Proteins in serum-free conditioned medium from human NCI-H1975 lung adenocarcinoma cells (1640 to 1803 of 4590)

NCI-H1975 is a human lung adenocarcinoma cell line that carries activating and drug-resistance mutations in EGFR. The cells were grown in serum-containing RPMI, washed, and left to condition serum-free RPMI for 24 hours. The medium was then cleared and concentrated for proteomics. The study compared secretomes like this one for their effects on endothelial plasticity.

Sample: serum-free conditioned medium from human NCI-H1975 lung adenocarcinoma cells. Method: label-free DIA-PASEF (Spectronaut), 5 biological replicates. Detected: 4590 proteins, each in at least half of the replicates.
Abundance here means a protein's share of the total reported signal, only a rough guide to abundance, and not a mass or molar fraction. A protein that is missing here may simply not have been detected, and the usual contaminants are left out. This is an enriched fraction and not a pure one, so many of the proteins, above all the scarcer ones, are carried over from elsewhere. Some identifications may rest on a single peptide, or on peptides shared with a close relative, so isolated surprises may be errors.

KHDRBS1 (KH domain-containing, RNA-binding, signal transduction-associated protein 1) | 68 ppm, annotated in: nucleus and cytoplasm
UXS1 (UDP-glucuronic acid decarboxylase 1) | 68 ppm, annotated in: Golgi
FXR2 (RNA-binding protein FXR2) | 68 ppm, annotated in: cytoplasm and cytoplasmic ribonucleoprotein granule
FKBP9 (Peptidyl-prolyl cis-trans isomerase FKBP9) | 67 ppm, annotated in: endoplasmic reticulum
AK6 (Adenylate kinase isoenzyme 6) | 67 ppm, annotated in: cytoplasm and nucleus
SIL1 (Nucleotide exchange factor SIL1) | 67 ppm, annotated in: endoplasmic reticulum
IVD (Isovaleryl-CoA dehydrogenase, mitochondrial) | 67 ppm, annotated in: mitochondrion
NUDT10/NUDT11 (Diphosphoinositol polyphosphate phosphohydrolase 3-alpha) | 67 ppm, annotated in: cytoplasm
PPIL3 (Peptidyl-prolyl cis-trans isomerase-like 3) | 67 ppm
EHD4 (EH domain-containing protein 4) | 67 ppm, annotated in: early endosome membrane and recycling endosome membrane
FURIN (Furin) | 67 ppm, annotated in: Golgi and cell membrane
RPS17 (Small ribosomal subunit protein eS17) | 67 ppm, annotated in: cytoplasm and nucleus
SELENBP1 (Methanethiol oxidase) | 67 ppm, annotated in: nucleus and cytoplasm
SUMF1 (Formylglycine-generating enzyme) | 67 ppm, annotated in: endoplasmic reticulum
EFNB1 (Ephrin-B1) | 67 ppm, annotated in: cell membrane and membrane raft
GNAQ (Guanine nucleotide-binding protein G(q) subunit alpha) | 67 ppm, annotated in: cell membrane and Golgi
CSDE1 (Cold shock domain-containing protein E1) | 67 ppm, annotated in: cytoplasm and stress granule
DCXR (L-xylulose reductase) | 67 ppm, annotated in: membrane
TPMT (Thiopurine S-methyltransferase) | 67 ppm, annotated in: cytoplasm
PRKDC (DNA-dependent protein kinase catalytic subunit) | 67 ppm, annotated in: nucleus and nucleolus
SHMT1 (Serine hydroxymethyltransferase, cytosolic) | 67 ppm, annotated in: cytoplasm
EHD2 (EH domain-containing protein 2) | 67 ppm, annotated in: cell membrane and membrane
NPLOC4 (Nuclear protein localization protein 4 homolog) | 67 ppm, annotated in: cytoplasm and cytosol
CASK (Peripheral plasma membrane protein CASK) | 67 ppm, annotated in: nucleus and cytoplasm
CKAP4 (Cytoskeleton-associated protein 4) | 67 ppm, annotated in: endoplasmic reticulum and cell membrane
HK2 (Hexokinase-2) | 66 ppm, annotated in: mitochondrion and cytoplasm
IAH1 (Isoamyl acetate-hydrolyzing esterase 1 homolog) | 66 ppm
NAT10 (RNA cytidine acetyltransferase) | 66 ppm, annotated in: nucleus and nucleolus
TPM1 (Tropomyosin alpha-1 chain) | 66 ppm, annotated in: cytoplasm and cytoskeleton
BCL2L13 (Bcl-2-like protein 13) | 66 ppm, annotated in: mitochondrion and nucleus
ETFA (Electron transfer flavoprotein subunit alpha, mitochondrial) | 66 ppm, annotated in: mitochondrion
LRP8 (Low-density lipoprotein receptor-related protein 8) | 66 ppm, annotated in: cell membrane and secreted
PRRC2C (Protein PRRC2C) | 66 ppm, annotated in: cytoplasm and stress granule
SRC (Proto-oncogene tyrosine-protein kinase Src) | 66 ppm, annotated in: cell membrane and mitochondrion
UFL1 (E3 UFM1-protein ligase 1) | 66 ppm, annotated in: endoplasmic reticulum and cytoplasm
SORL1 (Sortilin-related receptor) | 66 ppm, annotated in: Golgi and endosome membrane
ELAC2 (Zinc phosphodiesterase ELAC protein 2) | 66 ppm, annotated in: mitochondrion and nucleus
VAC14 (Protein VAC14 homolog) | 66 ppm, annotated in: endosome membrane and microsome membrane
PSME3IP1 (PSME3-interacting protein) | 66 ppm, annotated in: nucleus
ITGAV (Integrin alpha-V) | 66 ppm, annotated in: cell membrane and cell junction
ACP3 (Prostatic acid phosphatase) | 66 ppm, annotated in: secreted and cell membrane
SDHA (Succinate dehydrogenase [ubiquinone] flavoprotein subunit, mitochondrial) | 66 ppm, annotated in: mitochondrion
PGK2 (Phosphoglycerate kinase 2) | 66 ppm, annotated in: cytoplasm
ATP6V1C1 (V-type proton ATPase subunit C 1) | 65 ppm, annotated in: cytoplasmic vesicle and secretory vesicle
NXN (Nucleoredoxin) | 65 ppm, annotated in: cytoplasm and cytosol
NEK9 (Serine/threonine-protein kinase Nek9) | 65 ppm, annotated in: cytoplasm and nucleus
THRAP3 (Thyroid hormone receptor-associated protein 3) | 65 ppm, annotated in: nucleus and nucleoplasm
MAN1B1 (Endoplasmic reticulum mannosyl-oligosaccharide 1,2-alpha-mannosidase) | 65 ppm, annotated in: endoplasmic reticulum
EXOSC8 (Exosome complex component RRP43) | 65 ppm, annotated in: cytoplasm and nucleus
FAM50A (Protein FAM50A) | 65 ppm, annotated in: nucleus
GALNT3 (Polypeptide N-acetylgalactosaminyltransferase 3) | 65 ppm, annotated in: Golgi
PTGDS (Prostaglandin-H2 D-isomerase) | 65 ppm, annotated in: rough endoplasmic reticulum and nucleus
MRPL46 (Large ribosomal subunit protein mL46) | 65 ppm, annotated in: mitochondrion
DNMT1 (DNA (cytosine-5)-methyltransferase 1) | 65 ppm, annotated in: nucleus
COPA (Coatomer subunit alpha) | 65 ppm, annotated in: cytoplasm and Golgi
RECQL (ATP-dependent DNA helicase Q1) | 65 ppm, annotated in: nucleus
UGGT1 (UDP-glucose:glycoprotein glucosyltransferase 1) | 64 ppm, annotated in: endoplasmic reticulum
AIFM1 (Apoptosis-inducing factor 1, mitochondrial) | 64 ppm, annotated in: mitochondrion and cytoplasm
ATP6V1E1 (V-type proton ATPase subunit E 1) | 64 ppm, annotated in: apical cell membrane and cytoplasmic vesicle
RPIA (Ribose-5-phosphate isomerase) | 64 ppm
RAB10 (Ras-related protein Rab-10) | 64 ppm, annotated in: cytoplasmic vesicle membrane and Golgi
UBE2H (Ubiquitin-conjugating enzyme E2 H) | 64 ppm
ETFB (Electron transfer flavoprotein subunit beta) | 64 ppm, annotated in: mitochondrion
MOB4 (MOB-like protein phocein) | 64 ppm, annotated in: cytoplasm and perinuclear region
LRRFIP2 (Leucine-rich repeat flightless-interacting protein 2) | 64 ppm
OSGEP (tRNA N6-adenosine threonylcarbamoyltransferase) | 64 ppm, annotated in: cytoplasm and nucleus
RCC1 (Regulator of chromosome condensation) | 64 ppm, annotated in: nucleus and chromosome
FNTA (Protein farnesyltransferase/geranylgeranyltransferase type-1 subunit alpha) | 64 ppm
RBBP9 (Serine hydrolase RBBP9) | 64 ppm
AP2A1 (AP-2 complex subunit alpha-1) | 64 ppm, annotated in: cell membrane and membrane
UBAP2 (Ubiquitin-associated protein 2) | 64 ppm, annotated in: nucleus and chromosome
DNPH1 (5-hydroxymethyl-dUMP N-hydrolase) | 64 ppm, annotated in: cytoplasm and nucleus
DPCD (Protein DPCD) | 64 ppm
SAFB (Scaffold attachment factor B1) | 64 ppm, annotated in: nucleus
APOO (MICOS complex subunit MIC26) | 64 ppm, annotated in: mitochondrion and secreted
IRS1 (Insulin receptor substrate 1) | 63 ppm, annotated in: cytoplasm and nucleus
UBA3 (NEDD8-activating enzyme E1 catalytic subunit) | 63 ppm
PAFAH1B3 (Platelet-activating factor acetylhydrolase IB subunit alpha1) | 63 ppm, annotated in: cytoplasm
RRM1 (Ribonucleoside-diphosphate reductase large subunit) | 63 ppm, annotated in: cytoplasm
ARRDC1 (Arrestin domain-containing protein 1) | 63 ppm, annotated in: cell membrane
CCDC12 (Coiled-coil domain-containing protein 12) | 63 ppm
WNK4 (Serine/threonine-protein kinase WNK4) | 63 ppm, annotated in: cell junction and tight junction
NUDCD3 (NudC domain-containing protein 3) | 63 ppm
DDX6 (Probable ATP-dependent RNA helicase DDX6) | 63 ppm, annotated in: cytoplasm and p-body
LSM4 (U6 snRNA-associated Sm-like protein LSm4) | 63 ppm, annotated in: nucleus
TSHR (Thyrotropin receptor) | 63 ppm, annotated in: cell membrane and basolateral cell membrane
SHPK (Sedoheptulokinase) | 63 ppm, annotated in: cytoplasm
PSPC1 (Paraspeckle component 1) | 63 ppm, annotated in: nucleus and nucleolus
PAFAH1B2 (Platelet-activating factor acetylhydrolase IB subunit alpha2) | 63 ppm, annotated in: cytoplasm
GLTP (Glycolipid transfer protein) | 63 ppm, annotated in: cytoplasm
IRGQ (Immunity-related GTPase family Q protein) | 63 ppm, annotated in: lysosome and cytoplasmic vesicle
PPIE (Peptidyl-prolyl cis-trans isomerase E) | 63 ppm, annotated in: nucleus
COPS2 (COP9 signalosome complex subunit 2) | 63 ppm, annotated in: cytoplasm and nucleus
ACADVL (Very long-chain specific acyl-CoA dehydrogenase, mitochondrial) | 63 ppm, annotated in: mitochondrion
PAXX (Protein PAXX) | 62 ppm, annotated in: nucleus and chromosome
NUDT2 (Bis(5'-nucleosyl)-tetraphosphatase [asymmetrical]) | 62 ppm
USO1 (General vesicular transport factor p115) | 62 ppm, annotated in: cytoplasm and cytosol
PCOLCE2 (Procollagen C-endopeptidase enhancer 2) | 62 ppm, annotated in: secreted
TMED8 (Protein TMED8) | 62 ppm
AP1S1 (AP-1 complex subunit sigma-1A) | 62 ppm, annotated in: Golgi and cytoplasmic vesicle membrane
DHRS2 (Dehydrogenase/reductase SDR family member 2, mitochondrial) | 62 ppm, annotated in: mitochondrion and nucleus
SYNGR2 (Synaptogyrin-2) | 62 ppm, annotated in: cytoplasmic vesicle membrane and cytoplasmic vesicle
LAMP2 (Lysosome-associated membrane glycoprotein 2) | 62 ppm, annotated in: lysosome and endosome membrane
ADAM15 (Disintegrin and metalloproteinase domain-containing protein 15) | 62 ppm, annotated in: endomembrane system and cell junction
SHTN1 (Shootin-1) | 62 ppm, annotated in: perikaryon and cell projection
HSPB6 (Heat shock protein beta-6) | 62 ppm, annotated in: cytoplasm and nucleus
NR2C2AP (Nuclear receptor 2C2-associated protein) | 62 ppm, annotated in: nucleus
LIN7C (Protein lin-7 homolog C) | 62 ppm, annotated in: cell membrane and basolateral cell membrane
ATP2B1 (Plasma membrane calcium-transporting ATPase 1) | 62 ppm, annotated in: cell membrane and basolateral cell membrane
ST3GAL1 (CMP-N-acetylneuraminate-beta-galactosamide-alpha-2,3-sialyltransferase 1) | 62 ppm, annotated in: Golgi and secreted
CUL1 (Cullin-1) | 62 ppm
LHPP (Phospholysine phosphohistidine inorganic pyrophosphate phosphatase) | 62 ppm, annotated in: cytoplasm and nucleus
HUWE1 (E3 ubiquitin-protein ligase HUWE1) | 62 ppm, annotated in: cytoplasm and nucleus
LPP (Lipoma-preferred partner) | 62 ppm, annotated in: nucleus and cytoplasm
ATP6V1G1 (V-type proton ATPase subunit G 1) | 62 ppm, annotated in: apical cell membrane
SERPINB6 (Serpin B6) | 61 ppm, annotated in: cytoplasm
PLAUR (Urokinase plasminogen activator surface receptor) | 61 ppm, annotated in: cell membrane and cell projection
XPO5 (Exportin-5) | 61 ppm, annotated in: nucleus and cytoplasm
ALDH16A1 (Aldehyde dehydrogenase family 16 member A1) | 61 ppm
SLC29A1 (Equilibrative nucleoside transporter 1) | 61 ppm, annotated in: basolateral cell membrane and apical cell membrane
NHLRC2 (NHL repeat-containing protein 2) | 61 ppm, annotated in: cytoplasm and cytosol
CYFIP1 (Cytoplasmic FMR1-interacting protein 1) | 61 ppm, annotated in: cytoplasm and perinuclear region
SSNA1 (Microtubule nucleation factor SSNA1) | 61 ppm, annotated in: nucleus and cytoplasm
ITM2B (Integral membrane protein 2B) | 61 ppm, annotated in: Golgi and cell membrane
SOD2 (Superoxide dismutase [Mn], mitochondrial) | 61 ppm, annotated in: mitochondrion
PDE12 (2',5'-phosphodiesterase 12) | 61 ppm, annotated in: mitochondrion
STAMBP (STAM-binding protein) | 61 ppm, annotated in: nucleus and membrane
XYLT2 (Xylosyltransferase 2) | 60 ppm, annotated in: Golgi and secreted
PPME1 (Protein phosphatase methylesterase 1) | 60 ppm
CSF1 (Macrophage colony-stimulating factor 1) | 60 ppm, annotated in: cell membrane and secreted
MMP13 (Collagenase 3) | 60 ppm, annotated in: secreted and extracellular space
STK39 (STE20/SPS1-related proline-alanine-rich protein kinase) | 60 ppm, annotated in: cytoplasm and nucleus
CYB5A (Cytochrome b5) | 60 ppm, annotated in: endoplasmic reticulum and microsome membrane
CHMP4B (Charged multivesicular body protein 4b) | 60 ppm, annotated in: cytoplasm and cytosol
SPRYD4 (SPRY domain-containing protein 4) | 60 ppm
CEACAM4 (Cell adhesion molecule CEACAM4) | 60 ppm, annotated in: membrane
SRA1 (Steroid receptor RNA activator 1) | 60 ppm, annotated in: nucleus and cytoplasm
ZNF114 (Zinc finger protein 114) | 60 ppm, annotated in: nucleus
TSPAN14 (Tetraspanin-14) | 60 ppm, annotated in: cell membrane
CD2AP (CD2-associated protein) | 60 ppm, annotated in: cytoplasm and cytoskeleton
COX6B1 (Cytochrome c oxidase subunit 6B1) | 60 ppm, annotated in: mitochondrion
PRKAR1A (cAMP-dependent protein kinase type I-alpha regulatory subunit) | 60 ppm, annotated in: cell membrane
GNA13 (Guanine nucleotide-binding protein subunit alpha-13) | 60 ppm, annotated in: cell membrane and melanosome
PSMB10 (Proteasome subunit beta type-10) | 60 ppm, annotated in: cytoplasm and nucleus
PPM1A (Protein phosphatase 1A) | 60 ppm, annotated in: nucleus and cytoplasm
EIF3H (Eukaryotic translation initiation factor 3 subunit H) | 60 ppm, annotated in: cytoplasm
AKR7A2 (Aflatoxin B1 aldehyde reductase member 2) | 60 ppm, annotated in: mitochondrion and Golgi
TOM1 (Target of Myb1 membrane trafficking protein) | 60 ppm, annotated in: cytoplasm and endosome membrane
THUMPD3 (tRNA (guanine(6)-N(2))-methyltransferase THUMP3) | 60 ppm, annotated in: cytoplasm
B3GNT2 (N-acetyllactosaminide beta-1,3-N-acetylglucosaminyltransferase 2) | 60 ppm, annotated in: Golgi
MENT (Protein MENT) | 60 ppm, annotated in: secreted
LCMT1 (Leucine carboxyl methyltransferase 1) | 60 ppm
RASA1 (Ras GTPase-activating protein 1) | 59 ppm, annotated in: cytoplasm
LXN (Latexin) | 59 ppm, annotated in: cytoplasm
TATDN1 (Deoxyribonuclease TATDN1) | 59 ppm, annotated in: nucleus
WBP11 (WW domain-binding protein 11) | 59 ppm, annotated in: nucleus and cytoplasm
ICOSLG (ICOS ligand) | 59 ppm, annotated in: cell membrane
PPID (Peptidyl-prolyl cis-trans isomerase D) | 59 ppm, annotated in: cytoplasm and nucleus
DLST (Dihydrolipoyllysine-residue succinyltransferase component of 2-oxoglutarate dehydrogenase complex, mitochondrial) | 59 ppm, annotated in: mitochondrion and nucleus
CXCL2 (C-X-C motif chemokine 2) | 59 ppm, annotated in: secreted
SMARCC1 (SWI/SNF complex subunit SMARCC1) | 59 ppm, annotated in: nucleus and cytoplasm
PPP2R5E (Serine/threonine-protein phosphatase 2A 56 kDa regulatory subunit epsilon isoform) | 59 ppm, annotated in: cytoplasm
PTPN12 (Tyrosine-protein phosphatase non-receptor type 12) | 59 ppm, annotated in: cytoplasm and cell junction
NT5DC1 (5'-nucleotidase domain-containing protein 1) | 59 ppm